MAD1L1 Mitotic arrest deficient 1 like 1, Chlorocebus sabaeus [A0A0D9RYC1]

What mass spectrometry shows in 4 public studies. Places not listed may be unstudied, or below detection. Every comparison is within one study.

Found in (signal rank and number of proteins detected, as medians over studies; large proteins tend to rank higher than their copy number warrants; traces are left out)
- Vero E6 cells	#1700 of 5100 (2 studies, 1100 to 2200)
- COS-7 cells	#2300 of 7900 (1 study)
- Vero E6 cells (Chlorocebus sabaeus with Severe acute respiratory syndrome coronavirus 2)	#2600 of 4400 (3 studies, 560 to 2900)